# SNO1, Pyridoxal 5'-phosphate synthase subunit SNO1, Saccharomyces cerevisiae

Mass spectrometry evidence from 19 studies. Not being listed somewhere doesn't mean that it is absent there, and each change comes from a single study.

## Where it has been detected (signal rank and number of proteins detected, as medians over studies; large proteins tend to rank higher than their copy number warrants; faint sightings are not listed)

• meiotic cells [no. 1400 of 2600 (1 study)]
• cultured cells [no. 1900 of 3700 (14 studies, middle half 1200 to 2300)]

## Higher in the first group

• rrp6 deletion vs wild type, both naive [Saccharomyces cerevisiae BY4741 rrp6 deletion cells vs Saccharomyces cerevisiae BY4741 wild-type cells]: 130x (n=4)
• ethanol vs glucose as carbon source, wild type [Saccharomyces cerevisiae cells]: quantified only in WT ethanol (n=4)
• PSD1 overexpression import stress vs no stress [whole-cell lysates of W303 yeast expressing V5-Pdr3]: 1.8x (n=3)

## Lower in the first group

• 2 h recovery vs YPE growth, wild type [Saccharomyces cerevisiae cells]: 2.8x (n=3)
• atg13 deletion vs wild type, both under nitrogen starvation [Saccharomyces cerevisiae W303-derived yeast cells]: 2.4x (n=3)
• atg13 pho81 double deletion vs wild type, both under nitrogen starvation [Saccharomyces cerevisiae W303-derived yeast cells]: 2.4x (n=3)